PPP1R12C (Protein phosphatase 1 regulatory subunit) in Sus scrofa

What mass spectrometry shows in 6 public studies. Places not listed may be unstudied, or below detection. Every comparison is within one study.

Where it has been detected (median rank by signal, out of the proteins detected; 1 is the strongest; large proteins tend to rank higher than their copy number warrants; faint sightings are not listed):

endometrium  no. 1600 of 5100 (1 study)
left ventricle  no. 1700 of 5000 (1 study)
right ventricle  no. 1900 of 5000 (1 study)
right atrium  no. 2300 of 5200 (1 study)
left atrium  no. 2400 of 5200 (1 study)
lung  no. 3100 of 4600 (1 study)
lung  no. 3700 of 6100 (1 study)
pancreas  no. 4000 of 6900 (1 study)
anterior pituitary cells  no. 4300 of 6400 (1 study)